## Cer 34:1;O2

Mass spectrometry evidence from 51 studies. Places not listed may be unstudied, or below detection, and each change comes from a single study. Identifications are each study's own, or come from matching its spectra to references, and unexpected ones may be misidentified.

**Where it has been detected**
* blood plasma (Homo sapiens): 9 studies
* cerebral cortex (Mus musculus): 3 studies
* blood serum (Homo sapiens): 2 studies
* bone marrow-derived macrophages (Mus musculus): 2 studies
* basal ganglia (Mus musculus): 2 studies
* cerebellum (Mus musculus): 2 studies
* hippocampus (Mus musculus): 2 studies
* hypothalamus (Mus musculus): 2 studies
* medulla (Mus musculus): 2 studies
* midbrain (Mus musculus): 2 studies
* olfactory bulb (Mus musculus): 2 studies
* pons (Mus musculus): 2 studies
* thalamus (Mus musculus): 2 studies
* blood plasma (Rattus norvegicus): 2 studies
* bulb (Allium sativum): 1 study
* uterine flush (Bos taurus): 1 study
* follicular fluid (Bos taurus): 1 study
* duodenum (Canis lupus familiaris): 1 study
* ileum (Canis lupus familiaris): 1 study
* colon (Canis lupus familiaris): 1 study
* rectum (Canis lupus familiaris): 1 study
* skeletal muscle (Danio rerio): 1 study
* fruit (Fragaria x ananassa): 1 study
* MDA-MB-468 cells (Homo sapiens): 1 study
* adipocytes (Homo sapiens): 1 study
* urine (Homo sapiens): 1 study
* kidney (Homo sapiens): 1 study
* bronchoalveolar lavage fluid (Homo sapiens): 1 study
* K562 cells (Homo sapiens): 1 study
* tongue (Homo sapiens): 1 study
* subcutaneous adipose tissue (Homo sapiens): 1 study
* visceral adipose tissue (Homo sapiens): 1 study
* jejunum lumen (Homo sapiens): 1 study
* liver (Homo sapiens): 1 study
* BE(2) cells (Homo sapiens): 1 study
* CHLA-122 cells (Homo sapiens): 1 study
* CHLA-15 cells (Homo sapiens): 1 study
* HCT116 cells (Homo sapiens): 1 study
* umbilical cord blood plasma (Homo sapiens): 1 study
* cord blood plasma (Homo sapiens): 1 study
* intestinal lumen (Homo sapiens): 1 study
* stool (Homo sapiens): 1 study
* aortic valve (Homo sapiens): 1 study
* MIA PaCa-2 cells (Homo sapiens): 1 study
* frontal cortex (Homo sapiens): 1 study
* fruit (Malus domestica): 1 study
* juvenile whole animal (Metacarcinus magister): 1 study
* whole animal (Metacarcinus magister): 1 study
* cecal contents (Mus musculus): 1 study
* proximal small intestine (Mus musculus): 1 study
* distal small intestine (Mus musculus): 1 study
* peritoneal macrophages (Mus musculus): 1 study
* gastric antrum (Mus musculus): 1 study
* gastric corpus (Mus musculus): 1 study
* lung airways (Mus musculus): 1 study
* blood serum (Mus musculus): 1 study
* blood serum (Mus musculus with Toxoplasma gondii): 1 study
* heart (Mus musculus): 1 study
* liver (Mus musculus): 1 study
* liver tumor (Mus musculus): 1 study
* feces (Mus musculus): 1 study
* leaf (Ocimum basilicum): 1 study
* blood serum (Rattus norvegicus): 1 study
* gastrocnemius muscle (Rattus norvegicus): 1 study
* heart (Rattus norvegicus): 1 study
* kidney (Rattus norvegicus): 1 study
* lung (Rattus norvegicus): 1 study
* liver (Rattus norvegicus): 1 study
* brown adipose tissue (Rattus norvegicus): 1 study
* white adipose tissue (Rattus norvegicus): 1 study
* fruit (Solanum lycopersicum): 1 study
* optic tectum (Xenopus laevis): 1 study

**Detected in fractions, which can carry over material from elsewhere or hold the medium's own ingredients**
* culture medium (Cricetulus griseus): 1 study
* blood plasma, HDL (Homo sapiens): 1 study
* frontal cortex, extracellular vesicles (Homo sapiens): 1 study
* gastric antrum, isolated glands (Mus musculus): 1 study
* gastric corpus, isolated glands (Mus musculus): 1 study

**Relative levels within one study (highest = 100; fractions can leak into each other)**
* Mus musculus: olfactory bulb 100, hippocampus 83, hypothalamus 81, basal ganglia 61, down to medulla 13
* Mus musculus: olfactory bulb 100, hippocampus 96, hypothalamus 86, basal ganglia 69, down to medulla 28

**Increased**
* fibrotic vs mildly diseased section, in tricuspid aortic valve tissue from female patients with fibro-calcific aortic valve disease: 3.6x (n=6)
* calcific vs mildly diseased section, in tricuspid aortic valve tissue from female patients with fibro-calcific aortic valve disease: 5.3x (n=6)
* calcific vs mildly diseased section, in tricuspid aortic valve tissue from male patients with fibro-calcific aortic valve disease: 3.9x (n=8)
* calcific vs mildly diseased section, in bicuspid aortic valve tissue from female patients with fibro-calcific aortic valve disease: 10x (n=4)
* calcific vs mildly diseased section, in bicuspid aortic valve tissue from male patients with fibro-calcific aortic valve disease: 2.2x (n=4)
* Toxoplasma gondii infection (9 weeks) vs uninfected, in serum of adult male C57BL/6 mice: 1.7x (n=8)
* R92W-TnT mutant vs control, in hearts of mice: 1.7x (n=8)
* 370 µM homocysteine for 8 h vs 100 µM methionine at 0 h, in human MDA-MB-468 breast cancer cells: 1.9x (n=3)
* 370 µM homocysteine for 24 h vs 100 µM methionine at 0 h, in human MDA-MB-468 breast cancer cells: 1.9x (n=4)
* focal segmental glomerulosclerosis vs healthy, in human urine: 1.6x (n=9)
* minimal change disease vs healthy, in human urine: 1.8x (n=10)

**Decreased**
* LPS plus IFNγ vs untreated, in bone marrow-derived macrophages from mice: 3x (n=4)
* 16 weeks vs 3 weeks old, in cerebellum of male and female C57BL/6NCrl mice: 1.7x (n=16)

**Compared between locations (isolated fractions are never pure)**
* cerebellum vs cerebral cortex, both 16 weeks old, in Mus musculus: 1.7x lower (n=16)
* hippocampus vs cerebral cortex, in brain regions of 92-week-old wild-type C57BL/6N mice: 1.6x higher (n=16)
* olfactory bulb vs cerebral cortex, in brain regions of 92-week-old wild-type C57BL/6N mice: 1.7x higher (n=15)